== rpmG (Large ribosomal subunit protein bL33) in Flavobacterium johnsoniae [A5F9Z0] ==

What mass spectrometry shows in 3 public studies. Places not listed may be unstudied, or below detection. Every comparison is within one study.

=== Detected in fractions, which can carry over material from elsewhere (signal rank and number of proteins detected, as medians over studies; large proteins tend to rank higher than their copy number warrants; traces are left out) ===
cultured cells, 50S ribosomal subunits — rank 12 of 80 (1 study)
cultured cells, outer membrane — rank 140 of 1800 (1 study)
cultured cells, membranes — rank 220 of 1600 (1 study)